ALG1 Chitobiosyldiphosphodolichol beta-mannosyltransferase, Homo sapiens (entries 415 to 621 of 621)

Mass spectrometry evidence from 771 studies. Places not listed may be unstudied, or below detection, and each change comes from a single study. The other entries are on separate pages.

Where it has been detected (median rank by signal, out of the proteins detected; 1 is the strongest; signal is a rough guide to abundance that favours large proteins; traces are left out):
iPSC-derived cortical neurons [rank 3400 of 5500 (2 studies, 2900 to 3900)]
MelJuSo cells [rank 3300 of 5000 (2 studies, 2200 to 4400)]
melanoma [rank 3600 of 6100 (2 studies, 2900 to 4300)]
mammary xenograft tumor (Homo sapiens with Mus musculus) [rank 4200 of 8100 (1 study)]
giant cell tumor of bone cells [rank 3900 of 7000 (1 study)]
SK-N-BE(2) cells [rank 3800 of 6800 (2 studies, 3700 to 3900)]
cerebral cortex [rank 3500 of 5600 (1 study)]
ovarian tumor [rank 4000 of 7300 (3 studies, 3100 to 4400)]
A549-ACE2 cells (Homo sapiens with Severe acute respiratory syndrome coronavirus 2) [rank 3600 of 6000 (2 studies, 3000 to 4200)]
THP-1 macrophages (Homo sapiens with Vaccinia virus) [rank 4000 of 7200 (1 study)]
A549-ACE2 cells [rank 3600 of 6000 (2 studies, 2900 to 4300)]
pleura [rank 3500 of 5500 (1 study)]
OPM-2 cells [rank 4200 of 8100 (1 study)]
cholangiocytes [rank 4100 of 7500 (1 study)]
dermal microvascular endothelial cells [rank 3900 of 6700 (2 studies, 3800 to 3900)]
osteosarcoma cells [rank 4000 of 7100 (1 study)]
NT2-D1 cells [rank 3300 of 4800 (1 study)]
HMy2.C1R cells [rank 4200 of 7700 (1 study)]
stem cell-derived cerebral organoids [rank 3600 of 5600 (1 study)]
cortical organoids [rank 3600 of 5500 (2 studies, 3400 to 3800)]
EGI-1 cells [rank 3700 of 5800 (1 study)]
pancreatic tumor [rank 4400 of 8200 (2 studies, 3300 to 5500)]
HFFF2 cells (Homo sapiens with Human betaherpesvirus 5) [rank 4000 of 6800 (1 study)]
bronchial epithelial cells (Homo sapiens with Severe acute respiratory syndrome coronavirus 2) [rank 3600 of 5400 (1 study)]
RCC4 cells [rank 3900 of 6300 (1 study)]
midbrain organoids [rank 3900 of 6300 (1 study)]
HEL92.1.7 cells [rank 3700 of 5800 (1 study)]
substantia nigra [rank 3500 of 5200 (1 study)]
medulloblastoma tumor [rank 4500 of 8300 (1 study)]
articular chondrocytes [rank 4200 of 7200 (1 study)]
NALM-6 cells [rank 4500 of 8100 (1 study)]
Panc 10.05 cells [rank 3700 of 5500 (1 study)]
RC-K8 cells [rank 4500 of 7800 (1 study)]
BT-474 cells [rank 3900 of 6100 (3 studies, 2200 to 4700)]
NCI-H1568 cells [rank 4300 of 7200 (1 study)]
BT-549 cells [rank 4300 of 7200 (2 studies, 4200 to 4400)]
SKOV3-IP1 cells [rank 4000 of 6300 (1 study)]
HFFF2 cells [rank 4200 of 6700 (1 study)]
iPSC-derived midbrain progenitor cells [rank 4200 of 6700 (1 study)]
pancreatic stroma [rank 3700 of 5300 (1 study)]
COR-L24 cells [rank 4800 of 8500 (1 study)]
CD34+ hematopoietic stem/progenitor cells [rank 4300 of 7000 (1 study)]
tumor [rank 4100 of 6200 (1 study)]
soleus muscle [rank 3900 of 5800 (1 study)]
OVCAR-8 cells [rank 4000 of 6000 (1 study)]
neural stem cells [rank 4800 of 8400 (2 studies, 4700 to 4800)]
medulloblastoma [rank 4600 of 7700 (2 studies, 4400 to 4800)]
lentoid bodies [rank 5000 of 8700 (1 study)]
OCI-Ly1 cells [rank 4800 of 7900 (1 study)]
Merkel cell carcinoma xenograft tumor (Homo sapiens with Mus musculus) [rank 5700 of 11000 (1 study)]
LPS141 cells [rank 4500 of 6600 (1 study)]
1321N1 cells [rank 5700 of 11000 (1 study)]
left ventricle [rank 4500 of 6700 (2 studies, 4300 to 4800)]
hippocampal graft (Homo sapiens with Mus musculus) [rank 5200 of 7600 (1 study)]
head and neck squamous cell carcinoma tumor [rank 6400 of 9200 (1 study)]

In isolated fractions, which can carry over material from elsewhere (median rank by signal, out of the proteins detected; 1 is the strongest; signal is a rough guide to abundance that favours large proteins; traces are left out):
SU-DHL-5 cells, chromatin [rank 210 of 3400 (1 study)]
IMR-90 cells, insoluble fraction [rank 350 of 7300 (1 study)]
HEK293T cells, REEP5-positive ER membrane vesicles [rank 390 of 3700 (1 study)]
lung adenocarcinoma cell lines, membranes [rank 340 of 2200 (1 study)]
HEK293 cells, mitochondria [rank 660 of 6900 (3 studies, 640 to 1800)]
PNT2 cells, membranes [rank 440 of 3000 (1 study)]
HEK293T cells, SEC61b-positive ER membrane vesicles [rank 340 of 1700 (1 study)]
myeloma plasma cells, cell surface [rank 430 of 2000 (1 study)]
SHEP21N cells, membranes [rank 570 of 3200 (1 study)]
SK-BR-3 cells, membranes [rank 500 of 2500 (1 study)]
RPMI 8226 cells, cell surface [rank 640 of 3400 (1 study)]
glioblastoma cells, mitochondria-associated membranes [rank 1000 of 7500 (1 study)]
retinal pigment epithelium, mitochondria-enriched fraction [rank 780 of 4100 (1 study)]
umbilical vein endothelial cells, mitochondria [rank 720 of 2900 (1 study)]
ARPE-19 cells, late endosomes [rank 660 of 2400 (1 study)]
Caco-2 cells, membranes [rank 720 of 2600 (1 study)]
L363 cells, cell surface [rank 820 of 3000 (1 study)]
metastatic melanoma tissue, extracellular vesicles [rank 1200 of 6000 (1 study)]
SK-N-BE(2)-C cells, plasma membrane [rank 1100 of 4900 (1 study)]
PC-3 cells, membranes [rank 1100 of 4600 (1 study)]
neuroblastoma xenograft, plasma membrane [rank 1000 of 4000 (1 study)]
SK-N-AS cells, plasma membrane [rank 1100 of 4400 (1 study)]
U2OS cells, mitochondrial membranes [rank 990 of 3600 (1 study)]
HEK293F cells, microsomes [rank 990 of 3500 (1 study)]
IMR-5 cells, plasma membrane [rank 1100 of 4500 (1 study)]
NB-EBC1 cells, plasma membrane [rank 1300 of 5000 (1 study)]
A549 cells, late endosomes (Homo sapiens with Influenza A virus) [rank 1600 of 7200 (1 study)]
A549 cells, early endosomes (Homo sapiens with Influenza A virus) [rank 1600 of 7400 (1 study)]

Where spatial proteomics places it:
endoplasmic reticulum [U2OS cells, Flp-In 293 cells, MRC-5 cells, fibroblasts, HFFF2 cells, liver, HEK293 cells, SGBS adipocytes, THP-1 cells, iNeurons, CFBE41o- cells, A549 cells]

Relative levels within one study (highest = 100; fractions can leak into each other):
MDA-MB-157 cells 100, T47D cells 87, HCC38 cells 82, HCC1419 cells 72, down to HCC1143 cells 53
hepatic stellate cells 100, liver sinusoidal endothelial cells 42, Kupffer cells 31, hepatocytes 31
EBV B lymphoblastoid cells cell surface 100, BV-173 cells cell surface 61, SEM cells cell surface 48, RS4;11 cells cell surface 44, down to KOPN-8 cells cell surface 20
HL-60 cells 100, PLB-985 cells 65, ME-1 cells 60, ML-2 cells 55, down to HEL92.1.7 cells 22
TT cells 100, SU.86.86 cells 48, KYSE-270 cells 31, COR-L24 cells 14
HuH-6 cells 100, HepG2 cells 77, PLC/PRF/5 cells 50, HLF cells 45, down to Hep3B cells 26
SK-MEL-2 cells 100, A431 cells 92, Jurkat cells 85, NCI-H2030 cells 75, down to LPS141 cells 44
AsPC-1 cells 100, PANC-1 cells 99, HPAC cells 79, SW1990 cells 64, down to Panc 10.05 cells 36
Huh-6 cells 100, HepG2 cells 77, PLC/PRF/5 cells 50, PH5CH-LTm cells 46, down to Hep3B cells 26
fractions of HEK293T cells: REEP5-positive ER membrane vesicles 100, microsomes 14, whole 6
fractions of HEK293T cells: SEC61b-positive ER membrane vesicles 100, microsomes 15, whole 6
fractions of MDA-MB-231 cells: blebbisomes 100, motile vesicles 90, large extracellular vesicles 38, small extracellular vesicles 7

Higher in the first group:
22Rv1 prostate cancer cells vs benign RWPE-1 cells, both in MEM [human 22Rv1 prostate cancer cells vs human RWPE-1 benign prostate epithelial cells]: 1.5x (n=3)
riboflavin-deficient vs 1 µM riboflavin medium, 144 h [human A375 melanoma cells]: 1.6x (n=5)
CR-1-31-B (10 nM, 36 h) vs DMSO [BRAF-inhibitor-resistant human A375R melanoma cells selected with PLX4032]: 1.5x (n=4)
osteogenic induction for 14 days vs growth medium (day 0), mock control cells [human ASC/TERT1 adipose-derived mesenchymal stem cells carrying an empty vector]: 2.9x (n=3)
adipogenic differentiation (14 days) vs undifferentiated [human bone marrow-derived mesenchymal stromal cells expanded in culture]: 1.9x (n=5)
Torin plus ATR inhibitor vs Torin alone [cultured human cells (FamC set)]: 1.5x (n=4)
Torin plus ATR inhibitor vs Torin alone [cultured human cells (FamB set)]: 1.5x (n=4)
toxic epidermal necrolysis vs healthy skin [pan-cytokeratin-positive keratinocytes laser-microdissected from FFPE skin biopsies of people]: 1.7x (n=5)
BRG1 knockout after 8 months vs early time point [human HCT116 colorectal cancer cells]: 1.4x (n=2)
ATPAF1, ATPAF2 and FMC1 triple knockout vs wild type [mitoplasts from human HEK293 cells]: 1.7x (n=2)
HCMV infection (72 h) vs mock, in wild-type cells [human HFF-1 foreskin fibroblasts]: 1.6x (n=4)
FAM134A/B/C triple knockout vs wild type [day-12 induced neurons derived from human H9 embryonic stem cells]: 1.3x (n=3)
FAM134A/B/C, TEX264 and CCPG1 quintuple knockout vs wild type [day-12 induced neurons derived from human H9 embryonic stem cells]: 1.3x (n=3)
ATG12 knockout vs wild type [day-12 induced neurons derived from human H9 embryonic stem cells]: 1.5x (n=3)
ATG12 knockout vs wild type [human H9 embryonic stem cell-derived induced neurons at day 20 of differentiation]: 1.3x (n=4)
day 4 of differentiation vs day 0 iPSCs [human Ff-I01 iPSCs differentiated into hepatocyte-like cells in 2D culture]: 2.1x (n=2)
day 7 of differentiation vs day 0 iPSCs [human Ff-I01 iPSCs differentiated into hepatocyte-like cells in 2D culture]: 2.3x (n=3)
day 9 of differentiation vs day 0 iPSCs [human Ff-I01 iPSCs differentiated into hepatocyte-like cells in 2D culture]: 2.1x (n=3)
day 11 of differentiation vs day 0 iPSCs [human Ff-I01 iPSCs differentiated into hepatocyte-like cells in 2D culture]: 2.3x (n=3); this study has 3 more such comparisons
50 µM forskolin (24 h) vs ethanol solvent control [human KGN granulosa tumor cells]: 1.6x (n=3)
hepatocellular carcinoma tumor vs adjacent non-tumor tissue [liver tissue from patients with hepatocellular carcinoma]: 1.7x (n=124)
LNCaP prostate cancer cells vs benign RWPE-1 cells, both in MEM [human LNCaP prostate cancer cells vs human RWPE-1 benign prostate epithelial cells]: 2x (n=3)
STARD7 shRNA knockdown vs control shRNA [human MCF7 breast cancer cells]: 1.5x (n=3)
IGF1 supplementation vs none, day 7 of differentiation [primary human myotubes differentiated in culture from skeletal muscle myoblasts in serum-free medium]: 1.8x (n=4)
MEK inhibitor (72 h) vs DMSO [human high-grade serous ovarian cancer cells]: 1.8x (n=3)
day 59 duct-like organoids vs day 13 pancreatic progenitors [pancreatic cells differentiated in vitro from human embryonic stem cell line HUES8]: 1.3x (n=3)
500 nM brequinar (7 days) vs DMSO [human PaTu-8902 pancreatic cancer cells]: 1.5x (n=3)
5 uM brequinar (7 days) vs DMSO [human PaTu-8902 pancreatic cancer cells]: 1.5x (n=3)
day 18 vs day 0 of neuronal induction, 2D culture [human ReNcell neural stem cells differentiated into neurons]: 1.5x (n=2)
Semliki Forest virus infection vs mock [human THP-1 cells]: 1.6x (n=4)
temozolomide for 6 days vs untreated [human U251 glioblastoma cells under continuous temozolomide treatment]: 1.6x (n=5)
32 °C vs 37 °C in CPSF6 knockdown cells [human U-2 OS osteosarcoma cells]: 1.9x (n=4)
DON vs untreated [human U937 promonocytic cells]: 1.3x (n=3)
DON plus prostratin vs untreated [human U937 promonocytic cells]: 1.3x (n=3)

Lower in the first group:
HIV-1 and SARS-CoV-2 co-infection vs mock [primary human brain astrocytes cultured from healthy cortical tissue]: 1.4x (n=3)
3D culture vs 2D culture [human C3A hepatocellular carcinoma cells]: 1.9x (n=3)
day 25 vs day 0 of differentiation [human cerebral organoids derived from stem cells]: 1.3x (n=4)
day 43 vs day 0 of differentiation [human cerebral organoids derived from stem cells]: 1.7x (n=4)
day 70 vs day 0 of differentiation [human cerebral organoids derived from stem cells]: 1.7x (n=4)
day 120 vs day 0 of differentiation [human cerebral organoids derived from stem cells]: 1.7x (n=4)
Torin vs DMSO [cultured human cells (FamC set)]: 1.4x (n=4)
conversion into adipocyte-like cells vs non-converted fibroblasts [normal human dermal fibroblasts cultured in vitro]: 6.2x (n=6)
COX6B1 knockout vs wild type [human HEK293 cells]: 1.6x (n=3)
chronic heat stress 39 °C for 4 days vs 37 °C, Hsp90α knockout [human HEK293T cells]: 1.8x (n=3)
chronic heat stress 39 °C for 4 days vs 37 °C, Hsp90β knockout [human HEK293T cells]: 1.6x (n=3)
serum-free substitute vs fetal bovine serum at seeding, 2 weeks culture [3D spheroids of primary human hepatocytes]: quantified only in FBS week 2 (n=4)
IQGAP1 knockout vs parental [human HFE145 gastric epithelial cells]: 2.3x (n=4)
venetoclax-azacitidine resistant subline vs parental [human HL-60 acute myeloid leukemia cells]: 1.6x (n=4)
25 µM mitragynine (24 h) vs DMSO vehicle [human HT-29 colorectal adenocarcinoma cells]: 1.8x (n=5)
day 1 vs day 0 of neuronal differentiation [H9 human embryonic stem cells differentiating into induced neurons by NGN2 induction]: 1.4x (n=2)
day 2 vs day 0 of neuronal differentiation [H9 human embryonic stem cells differentiating into induced neurons by NGN2 induction]: 1.6x (n=2)
day 4 vs day 0 of neuronal differentiation [H9 human embryonic stem cells differentiating into induced neurons by NGN2 induction]: 2x (n=2)
day 6 vs day 0 of neuronal differentiation [H9 human embryonic stem cells differentiating into induced neurons by NGN2 induction]: 2.3x (n=2); this study has 3 more such comparisons
9 days of differentiation vs undifferentiated iPSCs [human iPSC-derived NGN2-induced glial-free excitatory neurons (igNeurons) differentiated from iPSCs]: 1.6x (n=3)
day 40 neurons vs undifferentiated iPSCs [human iPSC-derived NGN2-induced glial-free excitatory neurons (igNeurons) differentiated from iPSCs]: 3x (n=3)
day 28 of neuronal differentiation vs undifferentiated iPSCs [human KOLF2.1J iPSCs differentiated into neurons in culture]: 1.6x (n=5)
apical-out suspension culture vs Matrigel culture, both in differentiation medium for 6 days [human jejunal enteroids derived from adult stem cells]: 1.6x (n=4)
lymphocyte-rich hepatocellular carcinoma vs adjacent normal tissue [formalin-fixed paraffin-embedded liver tissue from patients with hepatocellular carcinoma]: 1.7x (n=13)
E14 (1 µM, 18 h) vs DMSO [human MM.1S multiple myeloma cells]: 5.5x (n=4)
acinar cell carcinoma vs normal [formalin-fixed paraffin-embedded pancreas tissue from people]: 2x (n=9)
pancreatoblastoma vs normal [formalin-fixed paraffin-embedded pancreas tissue from people]: 2.6x (n=9)
pancreatic ductal adenocarcinoma vs normal [formalin-fixed paraffin-embedded pancreas tissue from people]: 2.8x (n=9)
10 µM TBBPA vs DMSO (4 days) [in vitro differentiated human SGBS adipocytes]: 1.6x (n=4)
10 µM TBBPA vs DMSO (8 days) [in vitro differentiated human SGBS adipocytes]: 2.3x (n=4)
10 µM TCBPA vs DMSO (8 days) [in vitro differentiated human SGBS adipocytes]: 1.7x (n=4)
H2O2 (60 min) vs untreated [chromatin fraction of human U2OS cells]: 1.9x (n=4)

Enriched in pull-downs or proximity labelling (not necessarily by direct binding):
3xFLAG-AMBRA1 pull-down vs 3xFLAG alone, both with pevonedistat [anti-FLAG pull-downs from human CHLA-266 atypical teratoid rhabdoid tumor cells]: 2x (n=5)
RP11-433J24.5 microprotein pull-down vs FLAG control [anti-FLAG pull-downs from human cells expressing FLAG-tagged constructs]: quantified only in RP11-433J24.5 bait (n=3)
45S rRNA FISH+ labeling vs control [streptavidin pull-downs of biotinylated proteins from fixed human cultured cells]: 2.3x (n=3)
x-alk-IAA probe with UV vs DMSO vehicle [neutravidin pull-downs of clicked probe-labeled proteins from human epithelial cancer cells]: quantified only in x-alk-IAA UV (n=4)
x-alk-IAA probe with UV vs without UV [neutravidin pull-downs of clicked probe-labeled proteins from human epithelial cancer cells]: 3.6x (n=4)
x-alk-TA probe with UV vs without UV [neutravidin pull-downs of clicked probe-labeled proteins from human epithelial cancer cells]: 2x (n=4)
wild-type envelope pull-down vs control pull-down [anti-FLAG pull-downs from human HaCaT keratinocytes expressing FLAG-tagged dengue virus envelope protein]: 5.7x (n=3)
E273T envelope pull-down vs control pull-down [anti-FLAG pull-downs from human HaCaT keratinocytes expressing FLAG-tagged dengue virus envelope protein]: 9.8x (n=3)
wild-type GCase pull-down vs empty vector control [anti-FLAG pull-downs from human Flp-In T-REx HEK293 cells inducibly expressing V5-FLAG-tagged GCase or empty vector]: 49x (n=2)
E326K GCase pull-down vs empty vector control [anti-FLAG pull-downs from human Flp-In T-REx HEK293 cells inducibly expressing V5-FLAG-tagged GCase or empty vector]: 42x (n=2)
L444P GCase pull-down vs empty vector control [anti-FLAG pull-downs from human Flp-In T-REx HEK293 cells inducibly expressing V5-FLAG-tagged GCase or empty vector]: 40x (n=2)
SLC6A8 wild-type pull-down vs GFP alone [Strep-Tactin pull-downs from human HEK293 Jump-In cells expressing Strep-HA tagged bait]: 30x (n=2)
full-length MAGOH pull-down vs anti-FLAG control [anti-FLAG pull-downs from human HEK-293 cells]: quantified only in MAGOH full length (n=3)
TwinStrep-AMPK alpha1 pull-down vs vector control pull-down [Strep affinity pull-downs from human HEK293T cells]: 9.1x (n=3)
ALFA-calnexin pull-down vs empty vector pull-down [anti-ALFA pull-downs from human HEK293T CNX knockout cells]: quantified only in ALFA-CNX (n=3)
ZDHHC20(Y181G) vs wild-type ZDHHC20, both labelled with 18-Bz probe [probe-labelled, click-enriched proteins from human HEK293T cells overexpressing ZDHHC20]: 4.6x (n=4)
FAM134B BiCAP pull-down vs control vector pull-down [anti-GFP BiCAP pull-downs from human HEK293T cells co-expressing V1 and V2 constructs]: 4.5x (n=3)
SFB-FAM134B pull-down vs SFB-empty pull-down, both with non-targeting siRNA [pull-downs of SFB-tagged proteins from human HEK293T cells]: 5.9x (n=3)
PLD3-FLAG pull-down vs untagged PLD3 control [anti-FLAG pull-downs from human HEK293T cells co-expressing PLD3 and FICD]: 15x (n=3)
TurboID-TMEM120A vs TurboID-NES [streptavidin pull-downs from ER membrane fractions of human HEK293T cells treated with oleic acid]: 4.6x (n=3)
wild-type envelope pull-down vs control pull-down [anti-FLAG pull-downs from human Huh7 cells expressing FLAG-tagged dengue virus envelope protein]: 11x (n=3)
E273T envelope pull-down vs control pull-down [anti-FLAG pull-downs from human Huh7 cells expressing FLAG-tagged dengue virus envelope protein]: 14x (n=3)
mEGFP-SEC22B pull-down vs mEGFP alone pull-down [GFP-Trap pull-downs from lentivirally transduced human HUVECs]: 9.9x (n=3)
Flag-UBL3 pull-down vs Flag empty vector [anti-FLAG pull-downs from human MDA-MB-231 cells]: 12x (n=3)
Flag-UBL3 pull-down vs Flag-UBL3 C113/114A mutant pull-down [anti-FLAG pull-downs from human MDA-MB-231 cells]: 11x (n=3)
STA-181 probe vs DMSO [avidin pull-downs of clicked proteomes from human MDA-MB-468 breast cancer cells]: 2.6x (n=4)
HA-FLAG-CCNF pull-down vs HA-FLAG-TBC1D7 pull-down [anti-HA pull-downs from human SH-SY5Y cells stably expressing HA-FLAG-tagged proteins]: 9.3x (n=3)
probe 1 vs Navtemadlin alone without probe [streptavidin-enriched proteins from human SJSA-1 cells photo-crosslinked with clickable probes]: quantified only in Probe 1 (n=4)
OB-b3 probe (1 µM) vs null probe (20 µM) [biotin-azide Neutravidin pull-downs of photo-crosslinked probe-labelled proteins from human SJSA-1 cells]: quantified only in OB-b3 probe (n=4)
OP-1 probe (10 µM) vs null probe (20 µM) [biotin-azide Neutravidin pull-downs of photo-crosslinked probe-labelled proteins from human SJSA-1 cells]: quantified only in OP-1 probe (n=4)
OB-b3 probe vs parent compound OB-b alone [streptavidin-type (NeutrAvidin) enrichment of probe-labelled proteins from human SJSA-1 cells]: quantified only in probe (n=4)
SLAP-Flag pull-down vs control pull-down [anti-Flag pull-downs from human SW620 colorectal cancer cells]: 4x (n=3)
GFP-VPS4a pull-down vs GFP control pull-down [anti-GFP pull-downs from human U2OS cells]: quantified only in VPS4a bait (n=3)

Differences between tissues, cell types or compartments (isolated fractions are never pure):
blood outgrowth endothelial cells vs umbilical vein endothelial cells, both untreated [Homo sapiens]: 1.9x higher (n=3)
membrane/organelle fraction vs cytosol, resting cells [Homo sapiens CD4+ T cells]: 3.4x higher (n=3)
isolated cerebral vessels vs bulk cortical tissue [cortical brain tissue of healthy adult humans]: 6.9x higher (n=4)
nuclear vs cytoplasmic fraction, mock-infected [Homo sapiens foreskin fibroblasts]: 6.2x lower (n=3)
plasma membrane vs crude membrane in HBMEC/ciB cells [Homo sapiens HBMEC/ciB cells]: 1.5x lower (n=3)
microsomes vs cell lysate [human HEK293T cells expressing cleavable epitope-tagged REEP5]: 2.2x higher (n=3)
microsomes vs cell lysate [human HEK293T cells expressing cleavable epitope-tagged SEC61b]: 2.2x higher (n=3)
hepatic stellate cells vs hepatocytes [Homo sapiens]: 3.5x higher (n=3)
HepG2 cells vs PH5CH hepatocytes [Homo sapiens]: 2.3x higher (n=3)
MoVes vs small EVs [extracellular vesicles from human MDA-MB-231 breast cancer cells]: 11x higher (n=3)
RS4;11 B-ALL cells vs EBV B lymphoblastoid cells [Homo sapiens cell surface]: 2.2x lower (n=3)

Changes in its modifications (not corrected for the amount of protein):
S242 phosphorylation (Q9BT22): 10% serum (10 min) vs untreated [human ML-1 cells]: 2.4x higher (n=4)